**ZFYVE21, Zinc finger FYVE-type containing 21, Sus scrofa**

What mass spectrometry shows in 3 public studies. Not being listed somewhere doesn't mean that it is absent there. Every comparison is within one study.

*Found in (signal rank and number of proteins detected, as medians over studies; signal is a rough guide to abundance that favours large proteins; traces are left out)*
* lung [#2700 of 6100 (1 study)]
* pancreas [#3400 of 6900 (1 study)]
* pancreatic ductal organoids [#5400 of 8300 (1 study)]